## Homo sapiens RBMS1 RNA-binding motif, single-stranded-interacting protein 1 (entries 1 to 240 of 480)

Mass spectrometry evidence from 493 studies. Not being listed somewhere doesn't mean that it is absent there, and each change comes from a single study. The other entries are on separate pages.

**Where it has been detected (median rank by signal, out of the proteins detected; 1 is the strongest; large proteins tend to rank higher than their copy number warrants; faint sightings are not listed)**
cholangiocytes	#750 of 7500 (1 study)
K029A cells	#730 of 6300 (1 study)
germinal vesicle oocytes	#880 of 6000 (1 study)
aortic smooth muscle cells	#990 of 5300 (1 study)
MD55A3 cells	#1400 of 7700 (1 study)
proximal tubular epithelial cells	#1300 of 6400 (1 study)
mammary epithelial and breast cancer cell lines	#1100 of 4300 (1 study)
blood outgrowth endothelial cells	#1700 of 8300 (1 study)
aortic endothelial cells	#1700 of 8600 (1 study)
placental villi	#1100 of 3200 (1 study)
PANC-1 and stellate cell co-culture	#920 of 2200 (1 study)
dermal fibroblasts	#1500 of 5800 (6 studies, 430 to 2400)
liver endothelial cells	#1800 of 8400 (1 study)
KGN cells	#1300 of 4100 (3 studies, 1200 to 2200)
H226 cells	#1100 of 3100 (1 study)
bone marrow mesenchymal progenitor cells	#1200 of 3500 (1 study)
iPSC-derived endothelial cells	#1700 of 6700 (1 study)
mesenchymal stem cells	#1700 of 6300 (3 studies, 1600 to 2900)
gingival fibroblasts (Homo sapiens with Human alphaherpesvirus 1)	#1500 of 5200 (1 study)
ES-2 cells	#1500 of 4800 (1 study)
adipose-derived stem cells	#1200 of 3100 (1 study)
placenta barrier model	#1800 of 7000 (1 study)
brain endothelial cells	#2000 of 8500 (1 study)
placental villi (Homo sapiens with Zika virus)	#1200 of 3200 (1 study)
KURAMOCHI cells	#1500 of 5100 (1 study)
AC16 cells (Homo sapiens with Severe acute respiratory syndrome coronavirus 2)	#1400 of 4400 (1 study)
cardiac endothelial cells	#2000 of 8400 (1 study)
MAST109 cells	#2100 of 8700 (1 study)
kidney endothelial cells	#2100 of 8500 (1 study)
iPSC-derived macrophages	#1600 of 5300 (3 studies, 1500 to 2200)
glioblastoma cells	#1900 of 7200 (3 studies, 1800 to 4700)
synovial fibroblasts	#1400 of 4100 (2 studies, 1100 to 1800)
IGROV1 cells	#1600 of 5200 (1 study)
meibomian gland carcinoma cells	#1400 of 3800 (1 study)
granulosa cells	#1700 of 5700 (1 study)
cartilage chondrocytes	#1300 of 3100 (1 study)
HFFF2 cells (Homo sapiens with Human betaherpesvirus 5)	#1900 of 6800 (1 study)
HUVEC	#2100 of 8500 (3 studies, 1300 to 2300)
skin fibroblasts	#1500 of 4300 (6 studies, 980 to 2000)
coronary artery smooth muscle cells	#1500 of 4000 (1 study)
2-cell embryo	#1900 of 6100 (1 study)
Mast97 cells	#2200 of 8700 (1 study)
KCNR cells	#2200 of 8700 (1 study)
OVCAR-8 cells	#1900 of 6000 (1 study)
lung endothelial cells	#2200 of 8500 (1 study)
H1975 cells	#1300 of 3000 (1 study)
SK-OV-3 cells	#1500 of 3900 (3 studies, 640 to 1600)
iPSC-derived astrocytes (Homo sapiens with JC polyomavirus)	#2100 of 7600 (1 study)
SK-N-SH cells (Homo sapiens with Severe acute respiratory syndrome coronavirus 2)	#1700 of 4600 (1 study)
SCC13 cells	#1600 of 4400 (1 study)
QBI-293 cells	#2100 of 7000 (1 study)
intermediate monocytes	#1600 of 4100 (1 study)
tumor	#2000 of 6200 (1 study)
bone marrow mesenchymal stromal cells	#1900 of 5800 (1 study)
microglia	#2100 of 7200 (1 study)
endothelial colony forming cells	#2300 of 8300 (1 study)
oral squamous cell carcinoma	#1700 of 4600 (1 study)
RD cells	#2300 of 7700 (2 studies, 2000 to 2500)
HK-2 cells	#1800 of 4600 (2 studies, 1400 to 2100)
WM239A cells	#2200 of 7200 (1 study)
HFF-1 cells	#1900 of 5400 (3 studies, 1400 to 2800)
SK-MEL-2 cells	#2100 of 6600 (1 study)
cytotrophoblast progenitor cells	#1400 of 2900 (1 study)
HFFF2 cells	#2200 of 6700 (1 study)
A549-ACE2 cells (Homo sapiens with Severe acute respiratory syndrome-related coronavirus)	#2100 of 5700 (1 study)
foreskin fibroblasts	#2000 of 5100 (2 studies, 1900 to 2100)
NCI-H1650 cells	#1600 of 3300 (1 study)
BJ-5ta cells	#2300 of 6400 (1 study)
fibroblasts	#2300 of 6800 (3 studies, 2100 to 4900)
HGEK-16 gingival keratinocytes	#1600 of 3100 (1 study)
lung adenocarcinoma cells	#2400 of 7100 (2 studies, 2200 to 2600)
lentoid bodies	#2700 of 8700 (1 study)
low-grade serous ovarian carcinoma cell lines	#2100 of 5500 (1 study)
articular chondrocytes	#2500 of 7200 (1 study)
kidney tubular epithelial cells	#2800 of 9200 (1 study)
HGEK-16 gingival keratinocytes (Homo sapiens with Aggregatibacter aphrophilus)	#1700 of 3300 (1 study)
H1688 cells	#1400 of 2200 (1 study)
SK-N-SH cells (Homo sapiens with West Nile virus)	#1700 of 3200 (1 study)
H441 cells	#2700 of 7700 (2 studies, 2600 to 2700)
T24 cells	#2300 of 6100 (2 studies, 1300 to 3400)
cardiac fibroblasts	#1900 of 3900 (1 study)
293T cells (Homo sapiens with Severe acute respiratory syndrome coronavirus 2)	#2600 of 7600 (1 study)
liver sinusoidal endothelial cells	#2500 of 6800 (1 study)
SK-N-SH cells (Homo sapiens with Japanese encephalitis virus)	#1700 of 3200 (1 study)
A2780 cells	#2600 of 7300 (3 studies, 2100 to 3100)
293T cells	#2700 of 7600 (1 study)
iPSC-derived cardiomyocytes	#2500 of 6500 (3 studies, 2300 to 4100)
motor cortex	#1700 of 3000 (1 study)
CD4+ T cells	#2700 of 7700 (2 studies, 2300 to 3200)
A1847 cells	#2100 of 4400 (1 study)
embryonic stem cells	#3000 of 9000 (3 studies, 1800 to 4500)
HGEK-16 gingival keratinocytes (Homo sapiens with Aggregatibacter aphrophilus with Aggregatibacter actinomycetemcomitans)	#1800 of 3300 (1 study)
MRC-5 cells	#1900 of 3500 (1 study)
neutrophils	#1600 of 2700 (2 studies, 1500 to 1800)
SK-N-SH cells	#1800 of 3300 (1 study)
BeWo b30 cells	#2000 of 4000 (1 study)
BE(2)-C cells	#2400 of 5400 (2 studies, 1900 to 2900)
melanoma	#2800 of 7300 (3 studies, 2500 to 3600)
fibroblastic foci	#1700 of 2700 (1 study)
N/TERT-1 keratinocytes	#2700 of 6900 (1 study)
OPM-2 cells	#2900 of 8100 (1 study)
trophectoderm-like cells	#3000 of 8600 (1 study)
head and neck squamous cell carcinoma tumor	#3100 of 9200 (1 study)
A-498 cells	#2800 of 7400 (1 study)
ERα-CALUX cells	#2300 of 4700 (1 study)
MCF10A cells	#2800 of 7200 (5 studies, 2300 to 4500)
RPE-1 cells	#2200 of 4600 (1 study)
amniotic fluid cells	#1700 of 2700 (1 study)
myospheres	#1600 of 2500 (1 study)
HUVEC-CS cells	#2600 of 5900 (1 study)
myotubes	#2300 of 4800 (1 study)
SK-MEL-239 cells	#2300 of 4700 (1 study)
CaOV3 cells	#2400 of 5000 (1 study)
skeletal muscle myotubes	#1900 of 3300 (1 study)
induced neurons	#3000 of 7800 (2 studies, 2200 to 3700)
BT-549 cells	#2800 of 7000 (3 studies, 2100 to 3600)
retinal pigment epithelium	#2800 of 7100 (1 study)
SK-N-BE(2)-C cells	#2300 of 4700 (1 study)
MO3.13 cells	#1900 of 3100 (1 study)
H460 cells	#1800 of 3000 (1 study)
HK-2 cells (Homo sapiens with Severe acute respiratory syndrome coronavirus 2)	#2200 of 4300 (1 study)
embryoid bodies	#2900 of 7200 (1 study)
induced pluripotent stem cells	#3000 of 7800 (9 studies, middle half 2700 to 3200)
MEG-01 cells	#2900 of 7300 (2 studies, 2600 to 3200)
HAP1 cells	#2900 of 7100 (5 studies, 2400 to 4800)
OECM-1 cells	#2800 of 6700 (1 study)
HGEK-16 gingival keratinocytes (Homo sapiens with Aggregatibacter actinomycetemcomitans)	#2000 of 3300 (1 study)
astrocytes	#2400 of 4800 (2 studies, 2000 to 2800)
pancreatic cancer cell lines	#2000 of 3500 (1 study)
SK-N-BE(2) cells	#2800 of 6600 (2 studies, 2200 to 3400)
skin	#2300 of 4300 (2 studies, 1800 to 2700)
A549 cells	#3000 of 7600 (12 studies, middle half 2800 to 3800)
HaCaT cells	#2600 of 5800 (5 studies, 1600 to 5700)
breast	#2700 of 5900 (1 study)
PANC-1 cells	#2800 of 6600 (5 studies, 1100 to 4100)
choroid plexus organoids	#2800 of 6300 (1 study)
Huh7 cells (Homo sapiens with Severe acute respiratory syndrome coronavirus 2)	#3100 of 7600 (1 study)
U-87 MG cells	#3100 of 7900 (2 studies, 1900 to 4400)
NCI-H1568 cells	#3000 of 7200 (1 study)
A549-ACE2 cells	#2600 of 5400 (2 studies, 2100 to 3100)
A549-ACE2 cells (Homo sapiens with Severe acute respiratory syndrome coronavirus 2)	#2600 of 5400 (2 studies, 2100 to 3100)
circulating osteoprogenitor cells	#1900 of 2900 (1 study)
monocyte-derived macrophages	#2700 of 5700 (4 studies, 2100 to 3200)
iPSC-derived midbrain progenitor cells	#2900 of 6700 (1 study)
iPSC-derived cardiomyocyte differentiation culture	#2400 of 4400 (1 study)
midbrain organoids	#2800 of 6300 (1 study)
podocytes	#1900 of 2900 (1 study)
T cells	#2500 of 4700 (2 studies, 2300 to 2600)
A375 cells	#3000 of 6800 (7 studies, 2400 to 3100)
imBMEP-A cells	#2100 of 3500 (1 study)
Merkel cell carcinoma xenograft tumor (Homo sapiens with Mus musculus)	#3700 of 11000 (1 study)
MDA-MB-231 cells	#2800 of 5900 (15 studies, middle half 2200 to 3500)
HSMM-C3 cells	#2300 of 4100 (1 study)
OV231 cells	#3100 of 7200 (1 study)
fibroblasts (Homo sapiens with Human betaherpesvirus 5)	#3000 of 6900 (1 study)
umbilical vein endothelial cells	#2800 of 5900 (3 studies, 2400 to 2900)
astrocytes (Homo sapiens with Human immunodeficiency virus 1 with Severe acute respiratory syndrome coronavirus 2)	#2700 of 5600 (1 study)
HEK293T cells	#2900 of 6200 (25 studies, middle half 2200 to 3300)
skin organoid epidermis	#3100 of 7100 (1 study)
SW1990 cells	#3100 of 7000 (1 study)
THP-1 cells	#2900 of 6100 (5 studies, 1800 to 3500)
Caco-2 cells	#3200 of 7400 (1 study)
blastocyst	#2800 of 5800 (1 study)
EA.hy926 cells	#3300 of 7900 (2 studies, 1600 to 5000)
astrocytes (Homo sapiens with Severe acute respiratory syndrome coronavirus 2)	#2800 of 5600 (1 study)
luminal progenitor cells	#2800 of 5800 (1 study)
UM-UC-3 cells	#2400 of 4100 (2 studies, 2000 to 2800)
hematopoietic stem cells	#2200 of 3500 (1 study)
OV81.2 cells	#3200 of 7200 (1 study)
HepG2 cells	#3200 of 7200 (15 studies, middle half 2300 to 3500)
gastric cancer cell lines	#3300 of 7500 (1 study)
pleura	#2800 of 5500 (1 study)
myoblasts	#2200 of 3400 (1 study)
T-REx-293 cells	#3600 of 8900 (1 study)
lymphoma cell lines	#3600 of 9100 (1 study)
naive pluripotent stem cells	#2500 of 4300 (1 study)
Jurkat cells	#3300 of 7600 (6 studies, 2900 to 4600)
U1 cells (Homo sapiens with Human immunodeficiency virus 1)	#3100 of 6400 (1 study)
iPSC-derived neurons	#3200 of 6900 (5 studies, 2200 to 3600)
HEK293 cells	#3200 of 7100 (22 studies, middle half 2300 to 3500)
Calu-3 cells (Homo sapiens with Severe acute respiratory syndrome coronavirus 2)	#3300 of 7400 (3 studies, 2200 to 4700)
THP-1 macrophages	#2900 of 5500 (5 studies, 1600 to 3600)
Caco-2 cells (Homo sapiens with Severe acute respiratory syndrome coronavirus 2)	#3300 of 7400 (1 study)
PC-3 cells	#3300 of 7200 (4 studies, 1400 to 4800)
tumor pericytes	#2900 of 5600 (1 study)
EBC-1 cells	#3300 of 7100 (1 study)
U937 cells	#3000 of 5800 (5 studies, 2400 to 3400)
SCC-25 cells	#2200 of 3300 (1 study)
pluripotent stem cells	#2900 of 5600 (1 study)
pericytes (Homo sapiens with Severe acute respiratory syndrome coronavirus 2)	#3200 of 6500 (1 study)
monocytes	#2300 of 3400 (2 studies, 2000 to 2500)
HMC3 cells	#3500 of 8200 (1 study)
HPAC cells	#3100 of 6100 (1 study)
U2OS cells	#3200 of 6700 (9 studies, middle half 2200 to 3500)
OVCAR-3 cells	#3700 of 8700 (2 studies, 2800 to 4600)
cardiac organoids	#2900 of 5200 (2 studies, 2100 to 3700)
liver metastasis	#3300 of 7000 (1 study)
PEO1 cells	#3100 of 6300 (1 study)
stem cell-derived cardiomyocyte aggregates	#2500 of 4000 (1 study)
OVSAHO cells	#2800 of 5000 (1 study)
AsPC-1 cells	#3300 of 6700 (1 study)
A375R cells	#3000 of 5600 (1 study)
SH-SY5Y cells	#3600 of 8000 (10 studies, middle half 2800 to 4700)
SU.86.86 cells	#3600 of 7900 (1 study)
pericytes (Homo sapiens with Human immunodeficiency virus 1 with Severe acute respiratory syndrome coronavirus 2)	#3300 of 6500 (1 study)
RH36 cells	#2600 of 4300 (1 study)
DKFZ-BT40 cells	#3000 of 5600 (1 study)
KG-1a cells	#3100 of 6000 (1 study)
Calu-3 cells	#3500 of 7400 (2 studies, 3300 to 3700)
renal proximal tubular epithelial cells	#3500 of 7500 (1 study)
HEL92.1.7 cells	#3100 of 5800 (1 study)
Ramos cells	#2700 of 4500 (1 study)
SET-2 cells	#3200 of 5900 (1 study)
MM.1S cells	#3400 of 7000 (3 studies, 3200 to 5600)
OKF6/TERT1 cells	#2600 of 4100 (1 study)
BT-20 cells	#3700 of 8100 (1 study)
SW480 cells	#3700 of 7900 (5 studies, 3200 to 4000)
SKOV3-IP1 cells	#3300 of 6300 (1 study)
EGI-1 cells	#3200 of 5800 (1 study)
HT-29 cells	#4000 of 9400 (2 studies, 3600 to 4500)
C-28/I2 cells	#2600 of 3800 (1 study)
HFF-1 cells (Homo sapiens with Human betaherpesvirus 5)	#3000 of 5100 (1 study)
Hep3B2.1-7 cells	#3400 of 6600 (1 study)
pericytes	#3400 of 6500 (1 study)
LM3 cells	#3000 of 5300 (1 study)
CD8+ CAR-T cells	#3300 of 6400 (1 study)
renal proximal tubular epithelial cells (Homo sapiens with BK polyomavirus)	#3600 of 7500 (1 study)
hepatic stellate cells	#3400 of 6400 (1 study)
colon organoids	#3500 of 6800 (1 study)
MCF-7 cells	#3500 of 6900 (9 studies, middle half 3100 to 3900)
colorectal tumor	#4200 of 10000 (1 study)
hTERT RPE-1 cells	#3700 of 7800 (2 studies, 2600 to 4900)
DAOY cells	#3300 of 5900 (2 studies, 2700 to 3900)
A431 cells	#3100 of 5200 (2 studies, 770 to 5400)
coronary artery endothelial cells	#3000 of 4800 (1 study)
cancer-associated fibroblasts	#3400 of 6400 (1 study)
HPNE cells	#3000 of 4900 (1 study)
leukemic stem/progenitor cells	#3800 of 7800 (1 study)
OCI-AML3 cells	#3400 of 6000 (1 study)
SUM159PT cells	#3200 of 5500 (1 study)